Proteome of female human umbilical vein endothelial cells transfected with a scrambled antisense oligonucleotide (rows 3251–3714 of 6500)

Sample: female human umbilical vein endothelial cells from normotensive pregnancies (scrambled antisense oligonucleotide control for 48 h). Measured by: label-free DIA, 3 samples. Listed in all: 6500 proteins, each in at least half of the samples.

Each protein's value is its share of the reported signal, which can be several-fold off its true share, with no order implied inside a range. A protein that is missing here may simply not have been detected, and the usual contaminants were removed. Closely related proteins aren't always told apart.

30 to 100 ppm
• ABCA3, Phospholipid-transporting ATPase ABCA3
• ABRAXAS2, BRISC complex subunit Abraxas 2
• ADAM15, Disintegrin and metalloproteinase domain-containing protein 15
• ADGRL4, Adhesion G protein-coupled receptor L4
• ADO, 2-aminoethanethiol dioxygenase
• AGAP3, Arf-GAP with GTPase, ANK repeat and PH domain-containing protein 3
• AGL, Glycogen debranching enzyme
• ALAS1, 5-aminolevulinate synthase, non-specific, mitochondrial
• AMPD2, AMP deaminase 2
• ANLN, Anillin
• APPL1, DCC-interacting protein 13-alpha
• ARF1, ADP-ribosylation factor 1
• ARHGEF10, Rho guanine nucleotide exchange factor 10
• ATP2B1, Plasma membrane calcium-transporting ATPase 1
• ATP5MK, ATP synthase F(0) complex subunit k, mitochondrial
• BCKDHA, 2-oxoisovalerate dehydrogenase subunit alpha, mitochondrial
• BLOC1S6, Biogenesis of lysosome-related organelles complex 1 subunit 6
• BORCS5, BLOC-1-related complex subunit 5
• BPGM, Bisphosphoglycerate mutase
• CD276, CD276 antigen
• CDH2, Cadherin-2
• CENPF, Centromere protein F
• CFAP36, Cilia- and flagella-associated protein 36
• CMBL, Carboxymethylenebutenolidase homolog
• CNOT7, CCR4-NOT transcription complex subunit 7
• COX19, Cytochrome c oxidase assembly protein COX19
• CPSF2, Cleavage and polyadenylation specificity factor subunit 2
• CRNKL1, Crooked neck-like protein 1
• DCTN6, Dynactin subunit 6
• DDX52, Probable ATP-dependent RNA helicase DDX52
• DFFB, DNA fragmentation factor subunit beta
• DHX32, Putative pre-mRNA-splicing factor ATP-dependent RNA helicase DHX32
• EOGT, EGF domain-specific O-linked N-acetylglucosamine transferase
• EXOSC3, Exosome complex component RRP40
• FAF1, FAS-associated factor 1
• FASTKD2, FAST kinase domain-containing protein 2, mitochondrial
• FEZ2, Fasciculation and elongation protein zeta-2
• FMC1, Protein FMC1 homolog
• FOXK1, Forkhead box protein K1
• GABARAP, Gamma-aminobutyric acid receptor-associated protein
• GATB, Glutamyl-tRNA(Gln) amidotransferase subunit B, mitochondrial
• GLRX, Glutaredoxin-1
• GSTM2, Glutathione S-transferase Mu 2
• HID1, Protein HID1
• HMCES, Abasic site processing protein HMCES
• KIF1B, Kinesin-like protein KIF1B
• LAMTOR4, Ragulator complex protein LAMTOR4
• LARP4, La-related protein 4
• LLPH, Protein LLP homolog
• LNPEP, Leucyl-cystinyl aminopeptidase
• LRRFIP2, Leucine-rich repeat flightless-interacting protein 2
• LSG1, Large subunit GTPase 1 homolog
• LSM7, U6 snRNA-associated Sm-like protein LSm7
• MAD2L1, Mitotic spindle assembly checkpoint protein MAD2A
• MAPKAPK2, MAP kinase-activated protein kinase 2
• METTL3, N(6)-adenosine-methyltransferase catalytic subunit METTL3
• MICALL1, MICAL-like protein 1
• MRPL14, Large ribosomal subunit protein uL14m
• MRPS12, Small ribosomal subunit protein uS12m
• MRPS33, Small ribosomal subunit protein mS33
• MTIF2, Translation initiation factor IF-2, mitochondrial
• MVB12A, Multivesicular body subunit 12A
• MYO18A, Unconventional myosin-XVIIIa
• NAGLU, Alpha-N-acetylglucosaminidase
• NDUFAF2, NADH dehydrogenase [ubiquinone] 1 alpha subcomplex assembly factor 2
• NEK7, Serine/threonine-protein kinase Nek7
• NELFB, Negative elongation factor B
• NIT1, Deaminated glutathione amidase
• NOB1, RNA-binding protein NOB1
• NPEPL1, Probable aminopeptidase NPEPL1
• NUP35, Nucleoporin NUP35
• NUP88, Nuclear pore complex protein Nup88
• OSBPL3, Oxysterol-binding protein-related protein 3
• PAK4, Serine/threonine-protein kinase PAK 4
• PBK, Lymphokine-activated killer T-cell-originated protein kinase
• PC, Pyruvate carboxylase, mitochondrial
• PDS5A, Sister chromatid cohesion protein PDS5 homolog A
• PGGHG, Protein-glucosylgalactosylhydroxylysine glucosidase
• PGM1, Phosphoglucomutase-1
• POLR1E, DNA-directed RNA polymerase I subunit RPA49
• POLR2L, DNA-directed RNA polymerases I, II, and III subunit RPABC5
• PPP4R3A, Serine/threonine-protein phosphatase 4 regulatory subunit 3A
• PREX2, Phosphatidylinositol 3,4,5-trisphosphate-dependent Rac exchanger 2 protein
• PSMG3, Proteasome assembly chaperone 3
• PUDP, Pseudouridine-5'-phosphatase
• RB1, Retinoblastoma-associated protein
• RBM10, RNA-binding protein 10
• RETREG3, Reticulophagy regulator 3
• RGL2, Ral guanine nucleotide dissociation stimulator-like 2
• RGS3, Regulator of G-protein signaling 3
• SIN3A, Paired amphipathic helix protein Sin3a
• SLC15A4, Solute carrier family 15 member 4
• SMC1A, Structural maintenance of chromosomes protein 1A
• SORBS2, Sorbin and SH3 domain-containing protein 2
• STX5, Syntaxin-5
• SYAP1, Synapse-associated protein 1
• TFB2M, Dimethyladenosine transferase 2, mitochondrial
• TIMM8B, Mitochondrial import inner membrane translocase subunit Tim8 B
• TIMP1, Metalloproteinase inhibitor 1
• TMEM167A, Protein kish-A
• TOMM20, Mitochondrial import receptor subunit TOM20 homolog
• TOR1AIP2, Torsin-1A-interacting protein 2
• TP53RK, EKC/KEOPS complex subunit TP53RK
• TRADD, Tumor necrosis factor receptor type 1-associated DEATH domain protein
• TRIM65, E3 ubiquitin-protein ligase TRIM65
• TRIP11, Thyroid receptor-interacting protein 11
• TRMT2A, tRNA (uracil-5-)-methyltransferase homolog A
• UBA7, Ubiquitin-like modifier-activating enzyme 7
• UNC119B, Protein unc-119 homolog B
• UTP6, U3 small nucleolar RNA-associated protein 6 homolog
• VAPB, Vesicle-associated membrane protein-associated protein B/C
• VPS52, Vacuolar protein sorting-associated protein 52 homolog
• WASHC2A, WASH complex subunit 2A
• WDR5, WD repeat-containing protein 5
• WIZ, Protein Wiz
• ZNG1B/ZNG1A, Zinc-regulated GTPase metalloprotein activator 1B
• ZPR1, Zinc finger protein ZPR1

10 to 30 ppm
• AAMDC, Mth938 domain-containing protein
• AAMP, Angio-associated migratory cell protein
• AATF, Protein AATF
• ABCB6, ATP-binding cassette sub-family B member 6
• ACBD5, Acyl-CoA-binding domain-containing protein 5
• ACE, Angiotensin-converting enzyme
• ACVRL1, Activin receptor type-1-like
• AGO1, Protein argonaute-1
• AGRN, Agrin
• AHCTF1, Protein ELYS
• AIDA, Axin interactor, dorsalization-associated protein
• ALDH1A3, Retinaldehyde dehydrogenase 3
• ALDH1L2, Mitochondrial 10-formyltetrahydrofolate dehydrogenase
• ALDH3A2, Aldehyde dehydrogenase family 3 member A2
• ALDH6A1, Methylmalonate-semialdehyde/malonate-semialdehyde dehydrogenase [acylating], mitochondrial
• ANKLE2, Ankyrin repeat and LEM domain-containing protein 2
• ANKRD52, Serine/threonine-protein phosphatase 6 regulatory ankyrin repeat subunit C
• ANO10, Anoctamin-10
• APAF1, Apoptotic protease-activating factor 1
• APIP, Methylthioribulose-1-phosphate dehydratase
• ARFGAP1, ADP-ribosylation factor GTPase-activating protein 1
• ARFIP2, Arfaptin-2
• ARHGAP22, Rho GTPase-activating protein 22
• ARMC6, Armadillo repeat-containing protein 6
• ARMC8, Armadillo repeat-containing protein 8
• ARPP19, cAMP-regulated phosphoprotein 19
• ARRB2, Beta-arrestin-2
• ASF1A, Histone chaperone ASF1A
• ASL, Argininosuccinate lyase
• ATG5, Autophagy protein 5
• ATP6V0A1, V-type proton ATPase 116 kDa subunit a 1
• ATR, Serine/threonine-protein kinase ATR
• ATXN2, Ataxin-2
• AUP1, Lipid droplet-regulating VLDL assembly factor AUP1
• BRAP, BRCA1-associated protein
• BRAT1, Integrator complex assembly factor BRAT1
• C3, Complement C3
• CACNA2D1, Voltage-dependent calcium channel subunit alpha-2/delta-1
• CALCRL, Calcitonin gene-related peptide type 1 receptor
• CAMK2G, Calcium/calmodulin-dependent protein kinase type II subunit gamma
• CARD8, Caspase recruitment domain-containing protein 8
• CASP6, Caspase-6
• CCDC25, Coiled-coil domain-containing protein 25
• CCDC50, Coiled-coil domain-containing protein 50
• CCDC6, Coiled-coil domain-containing protein 6
• CCND1, G1/S-specific cyclin-D1
• CD99, CD99 antigen
• CDC123, Translation initiation factor eIF2 assembly protein
• CDC42BPA, Serine/threonine-protein kinase MRCK alpha
• CETN2, Centrin-2
• CGGBP1, CGG triplet repeat-binding protein 1
• CHAC2, Glutathione-specific gamma-glutamylcyclotransferase 2
• CHKB, Choline/ethanolamine kinase
• CMTR1, Cap-specific mRNA (nucleoside-2'-O-)-methyltransferase 1
• CNOT11, CCR4-NOT transcription complex subunit 11
• CNOT9, CCR4-NOT transcription complex subunit 9
• COA4, Cytochrome c oxidase assembly factor 4 homolog, mitochondrial
• COG7, Conserved oligomeric Golgi complex subunit 7
• COMMD1, COMM domain-containing protein 1
• COMMD5, COMM domain-containing protein 5
• CXorf38, Uncharacterized protein CXorf38
• CYTH1, Cytohesin-1
• DAD1, Dolichyl-diphosphooligosaccharide--protein glycosyltransferase subunit DAD1
• DAXX, Death domain-associated protein 6
• DCK, Deoxycytidine kinase
• DCTN5, Dynactin subunit 5
• DDI2, Protein DDI1 homolog 2
• DDX19B, ATP-dependent RNA helicase DDX19B
• DDX60, Probable ATP-dependent RNA helicase DDX60
• DDX60L, Probable ATP-dependent RNA helicase DDX60-like
• DGLUCY, D-glutamate cyclase, mitochondrial
• DHRS11, Dehydrogenase/reductase SDR family member 11
• DHRS4, Dehydrogenase/reductase SDR family member 4
• DIAPH2, Protein diaphanous homolog 2
• DIDO1, Death-inducer obliterator 1
• DIP2B, Disco-interacting protein 2 homolog B
• DLG1, Disks large homolog 1
• DLGAP4, Disks large-associated protein 4
• DLGAP5, Disks large-associated protein 5
• DNAJA3, DnaJ homolog subfamily A member 3, mitochondrial
• DNAJB1, DnaJ homolog subfamily B member 1
• DNAJC16, DnaJ homolog subfamily C member 16
• DNAJC17, DnaJ homolog subfamily C member 17
• DOCK1, Dedicator of cytokinesis protein 1
• DPCD, Protein DPCD
• DSP, Desmoplakin
• DTNA, Dystrobrevin alpha
• DYNLL2, Dynein light chain 2, cytoplasmic
• E2F4, Transcription factor E2F4
• EBI3, Interleukin-27 subunit beta
• EEF2K, Eukaryotic elongation factor 2 kinase
• EHHADH, Peroxisomal bifunctional enzyme
• EIPR1, EARP and GARP complex-interacting protein 1
• ELMOD2, ELMO domain-containing protein 2
• ELOVL1, Very long chain fatty acid elongase 1
• ELP2, Elongator complex protein 2
• EMC4, ER membrane protein complex subunit 4
• EML4, Echinoderm microtubule-associated protein-like 4
• ENAH, Protein enabled homolog
• ENDOG, Endonuclease G, mitochondrial
• EPB41, Protein 4.1
• EPHB4, Ephrin type-B receptor 4
• EPN1, Epsin-1
• EPN2, Epsin-2
• ETV6, Transcription factor ETV6
• EXOC6B, Exocyst complex component 6B
• EXOSC9, Exosome complex component RRP45
• FADS3, Fatty acid desaturase 3
• FAH, Fumarylacetoacetase
• FAM136A, Protein FAM136A
• FBN1, Fibrillin-1
• FBXO30, F-box only protein 30
• FCF1, rRNA-processing protein FCF1 homolog
• FKBP8, Peptidyl-prolyl cis-trans isomerase FKBP8
• FN3K, Fructosamine-3-kinase
• FNBP1L, Formin-binding protein 1-like
• FNTB, Protein farnesyltransferase subunit beta
• GADD45GIP1, Large ribosomal subunit protein mL64
• GALK2, N-acetylgalactosamine kinase
• GALNT7, N-acetylgalactosaminyltransferase 7
• GATD1, Glutamine amidotransferase-like class 1 domain-containing protein 1
• GBP4, Guanylate-binding protein 4
• GEMIN4, Gem-associated protein 4
• GGA2, ADP-ribosylation factor-binding protein GGA2
• GGT5, Glutathione hydrolase 5 proenzyme
• GLMP, Glycosylated lysosomal membrane protein
• GLT8D1, Glycosyltransferase 8 domain-containing protein 1
• GM2A, Ganglioside GM2 activator
• GNAS, Guanine nucleotide-binding protein G(s) subunit alpha isoforms XLas
• GNG5, Guanine nucleotide-binding protein G(I)/G(S)/G(O) subunit gamma-5
• GOLT1B, Vesicle transport protein GOT1B
• GOPC, Golgi-associated PDZ and coiled-coil motif-containing protein
• GPN1, GPN-loop GTPase 1
• GRAP, GRB2-related adapter protein
• GTF2E2, Transcription initiation factor IIE subunit beta
• GTF3C4, General transcription factor 3C polypeptide 4
• HAUS5, HAUS augmin-like complex subunit 5
• HDHD2, Haloacid dehalogenase-like hydrolase domain-containing protein 2
• HECTD3, E3 ubiquitin-protein ligase HECTD3
• HECW2, E3 ubiquitin-protein ligase HECW2
• HS2ST1, Heparan sulfate 2-O-sulfotransferase 1
• HSPA2, Heat shock-related 70 kDa protein 2
• IFI27, Interferon alpha-inducible protein 27, mitochondrial
• IGFBP7, Insulin-like growth factor-binding protein 7
• IMP4, U3 small nucleolar ribonucleoprotein protein IMP4
• INPPL1, Phosphatidylinositol 3,4,5-trisphosphate 5-phosphatase 2
• ITPR2, Inositol 1,4,5-trisphosphate-gated calcium channel ITPR2
• KCTD10, BTB/POZ domain-containing adapter for CUL3-mediated RhoA degradation protein 3
• KDR, Vascular endothelial growth factor receptor 2
• KGD4, Alpha-ketoglutarate dehydrogenase component 4
• L2HGDH, L-2-hydroxyglutarate dehydrogenase, mitochondrial
• LAS1L, Ribosomal biogenesis protein LAS1L
• LATS1, Serine/threonine-protein kinase LATS1
• LDLR, Low-density lipoprotein receptor
• LEMD3, Inner nuclear membrane protein Man1
• LRCH3, DISP complex protein LRCH3
• LUC7L, Putative RNA-binding protein Luc7-like 1
• LYVE1, Lymphatic vessel endothelial hyaluronic acid receptor 1
• MAOA, Amine oxidase [flavin-containing] A
• MAP4K5, Mitogen-activated protein kinase kinase kinase kinase 5
• MBLAC1, Metallo-beta-lactamase domain-containing protein 1
• MCMBP, Mini-chromosome maintenance complex-binding protein
• MDC1, Mediator of DNA damage checkpoint protein 1
• MED17, Mediator of RNA polymerase II transcription subunit 17
• MED18, Mediator of RNA polymerase II transcription subunit 18
• MED24, Mediator of RNA polymerase II transcription subunit 24
• METTL13, eEF1A lysine and N-terminal methyltransferase
• METTL26, Methyltransferase-like 26
• MFAP2, Microfibrillar-associated protein 2
• MGAT2, Alpha-1,6-mannosyl-glycoprotein 2-beta-N-acetylglucosaminyltransferase
• MIA2, Melanoma inhibitory activity protein 2
• MINK1, Misshapen-like kinase 1
• MMUT, Methylmalonyl-CoA mutase, mitochondrial
• MPHOSPH6, M-phase phosphoprotein 6
• MPRIP, Myosin phosphatase Rho-interacting protein
• MRI1, Methylthioribose-1-phosphate isomerase
• MRM3, rRNA methyltransferase 3, mitochondrial
• MRPL18, Large ribosomal subunit protein uL18m
• MRPL2, Large ribosomal subunit protein uL2m
• MRPL24, Large ribosomal subunit protein uL24m
• MRPL27, Large ribosomal subunit protein bL27m
• MRPL33, Large ribosomal subunit protein bL33m
• MRPS26, Small ribosomal subunit protein mS26
• MRRF, Ribosome-recycling factor, mitochondrial
• MSH2, DNA mismatch repair protein Msh2
• MSH6, DNA mismatch repair protein Msh6
• MSMO1, Methylsterol monooxygenase 1
• MTMR9, Myotubularin-related protein 9
• MYL6B, Myosin light chain 6B
• NAA30, N-alpha-acetyltransferase 30
• NCAPG, Condensin complex subunit 3
• NDUFB4, NADH dehydrogenase [ubiquinone] 1 beta subcomplex subunit 4
• NEDD1, Protein NEDD1
• NF2, Merlin
• NFKBIB, NF-kappa-B inhibitor beta
• NFKBIE, NF-kappa-B inhibitor epsilon
• NOL4L, Nucleolar protein 4-like
• NOL7, U3 small nucleolar RNA-associated protein NOL7
• NOL8, Nucleolar protein 8
• NOP14, Nucleolar protein 14
• NOP16, Nucleolar protein 16
• NOTCH1, Neurogenic locus notch homolog protein 1
• NR2F2, COUP transcription factor 2
• NT5DC1, 5'-nucleotidase domain-containing protein 1
• ODR4, Protein odr-4 homolog
• OSGEP, tRNA N6-adenosine threonylcarbamoyltransferase
• OTULIN, Ubiquitin thioesterase otulin
• PACS1, Phosphofurin acidic cluster sorting protein 1
• PAWR, PRKC apoptosis WT1 regulator protein
• PAXX, Protein PAXX
• PDHX, Pyruvate dehydrogenase protein X component, mitochondrial
• PDXK, Pyridoxal kinase
• PEX14, Peroxisomal membrane protein PEX14
• PI4KB, Phosphatidylinositol 4-kinase beta
• PINX1, PIN2/TERF1-interacting telomerase inhibitor 1
• PIP5K1A, Phosphatidylinositol 4-phosphate 5-kinase type-1 alpha
• PLA2G15, Lysosomal phospholipase A and acyltransferase
• PLCG2, 1-phosphatidylinositol 4,5-bisphosphate phosphodiesterase gamma-2
• PLD1, Phospholipase D1
• PLEKHG5, Pleckstrin homology domain-containing family G member 5
• PLEKHO2, Pleckstrin homology domain-containing family O member 2
• PM20D2, Xaa-Arg dipeptidase
• POFUT2, GDP-fucose protein O-fucosyltransferase 2
• POGZ, Pogo transposable element with ZNF domain
• POLDIP3, Polymerase delta-interacting protein 3
• POLR1D, DNA-directed RNA polymerases I and III subunit RPAC2
• POLR1G, DNA-directed RNA polymerase I subunit RPA34
• POLR2G, DNA-directed RNA polymerase II subunit RPB7
• POMP, Proteasome maturation protein
• PPM1A, Protein phosphatase 1A
• PPP1R10, Serine/threonine-protein phosphatase 1 regulatory subunit 10
• PPP1R13L, RelA-associated inhibitor
• PRKAR1B, cAMP-dependent protein kinase type I-beta regulatory subunit
• PRKCI, Protein kinase C iota type
• PRKD1, Serine/threonine-protein kinase D1
• PRSS23, Serine protease 23
• PSME4, Proteasome activator complex subunit 4
• PTPRF, Receptor-type tyrosine-protein phosphatase F
• PYCR3, Pyrroline-5-carboxylate reductase 3
• Q6ZSR9, Uncharacterized protein FLJ45252
• R3HCC1, R3H and coiled-coil domain-containing protein 1
• RAB12, Ras-related protein Rab-12
• RAB24, Ras-related protein Rab-24
• RAB4A, Ras-related protein Rab-4A
• RABAC1, Prenylated Rab acceptor protein 1
• RABGEF1, Rab5 GDP/GTP exchange factor
• RABGGTB, Geranylgeranyl transferase type-2 subunit beta
• RANBP6, Ran-binding protein 6
• RAPGEF1, Rap guanine nucleotide exchange factor 1
• RARS2, Probable arginine--tRNA ligase, mitochondrial
• RASA3, Ras GTPase-activating protein 3
• RBM12B, RNA-binding protein 12B
• RBM15, RNA-binding protein 15
• RBM7, RNA-binding protein 7
• RERE, Arginine-glutamic acid dipeptide repeats protein
• RETSAT, All-trans-retinol 13,14-reductase
• RGS12, Regulator of G-protein signaling 12
• RIF1, Telomere-associated protein RIF1
• RILPL1, RILP-like protein 1
• RNF126, E3 ubiquitin-protein ligase RNF126
• RNF181, E3 ubiquitin-protein ligase RNF181
• RNF2, E3 ubiquitin-protein ligase RING2
• RNMT, mRNA cap guanine-N(7) methyltransferase
• RPP25L, Ribonuclease P protein subunit p25-like protein
• RPTOR, Regulatory-associated protein of mTOR
• RRP7A, Ribosomal RNA-processing protein 7 homolog A
• SBNO1, Protein strawberry notch homolog 1
• SDSL, Serine dehydratase-like
• SEC22A, Vesicle-trafficking protein SEC22a
• SELENBP1, Methanethiol oxidase
• SF3B4, Splicing factor 3B subunit 4
• SGSH, N-sulphoglucosamine sulphohydrolase
• SGTB, Small glutamine-rich tetratricopeptide repeat-containing protein beta
• SHFL, Shiftless antiviral inhibitor of ribosomal frameshifting protein
• SIAE, Sialate O-acetylesterase
• SLC16A3, Monocarboxylate transporter 4
• SLC25A4, ADP/ATP translocase 1
• SLC27A4, Long-chain fatty acid transport protein 4
• SLC43A3, Equilibrative nucleobase transporter 1
• SLC9A1, Sodium/hydrogen exchanger 1
• SLFN11, Schlafen family member 11
• SLTM, SAFB-like transcription modulator
• SLX9, Ribosome biogenesis protein SLX9 homolog
• SMARCE1, SWI/SNF-related matrix-associated actin-dependent regulator of chromatin subfamily E member 1
• SMC6, Structural maintenance of chromosomes protein 6
• SMCHD1, Structural maintenance of chromosomes flexible hinge domain-containing protein 1
• SNRK, SNF-related serine/threonine-protein kinase
• SPHK1, Sphingosine kinase 1
• SRFBP1, Serum response factor-binding protein 1
• SRGN, Serglycin
• STRIP1, Striatin-interacting protein 1
• STRIP2, Striatin-interacting protein 2
• STRN3, Striatin-3
• SUN2, SUN domain-containing protein 2
• TACC1, Transforming acidic coiled-coil-containing protein 1
• TANC1, Protein TANC1
• TBC1D9B, TBC1 domain family member 9B
• TBK1, Serine/threonine-protein kinase TBK1
• THUMPD3, tRNA (guanine(6)-N(2))-methyltransferase THUMP3
• TIMM17A, Mitochondrial import inner membrane translocase subunit Tim17-A
• TIMM17B, Mitochondrial import inner membrane translocase subunit Tim17-B
• TINAGL1, Tubulointerstitial nephritis antigen-like
• TMEM11, Transmembrane protein 11, mitochondrial
• TMEM70, Transmembrane protein 70, mitochondrial
• TMEM87A, Transmembrane protein 87A
• TMF1, TATA element modulatory factor
• TMPPE, Transmembrane protein with metallophosphoesterase domain
• TNFRSF10B, Tumor necrosis factor receptor superfamily member 10B
• TOR1B, Torsin-1B
• TRAPPC2/TRAPPC2B, Trafficking protein particle complex subunit 2
• TRIAP1, TP53-regulated inhibitor of apoptosis 1
• TRIM26, Tripartite motif-containing protein 26
• TRIO, Triple functional domain protein
• TRIP4, Activating signal cointegrator 1
• TRMT13, tRNA:m(4)X modification enzyme TRM13 homolog
• TRMT1L, tRNA (guanine(27)-N(2))-dimethyltransferase
• TSC22D2, TSC22 domain family protein 2
• TSPYL1, Testis-specific Y-encoded-like protein 1
• TTC28, Tetratricopeptide repeat protein 28
• TUBGCP3, Gamma-tubulin complex component 3
• UBL5, Ubiquitin-like protein 5
• UBR2, E3 ubiquitin-protein ligase UBR2
• UQCR10, Cytochrome b-c1 complex subunit 9
• URB2, Unhealthy ribosome biogenesis protein 2 homolog
• USP25, Ubiquitin carboxyl-terminal hydrolase 25
• USP4, Ubiquitin carboxyl-terminal hydrolase 4
• UTP20, Small subunit processome component 20 homolog
• VMA22, Vacuolar ATPase assembly protein VMA22
• VNN1, Pantetheinase
• VPS41, Vacuolar protein sorting-associated protein 41 homolog
• VPS50, Syndetin
• VRK2, Serine/threonine-protein kinase VRK2
• WASH3P/WASH2P, Putative WAS protein family homolog 3
• WDFY3, WD repeat and FYVE domain-containing protein 3
• WDR13, WD repeat-containing protein 13
• WTAP, Pre-mRNA-splicing regulator WTAP
• XRCC1, DNA repair protein XRCC1
• XXYLT1, Xyloside xylosyltransferase 1
• YIF1B, Protein YIF1B
• YIPF3, Protein YIPF3
• YIPF4, Protein YIPF4
• YJU2, Splicing factor YJU2
• YLPM1, YLP motif-containing protein 1
• YTHDC2, 3'-5' RNA helicase YTHDC2
• ZC3H11A, Zinc finger CCCH domain-containing protein 11A
• ZC3HAV1L, Zinc finger CCCH-type antiviral protein 1-like
• ZCCHC8, Zinc finger CCHC domain-containing protein 8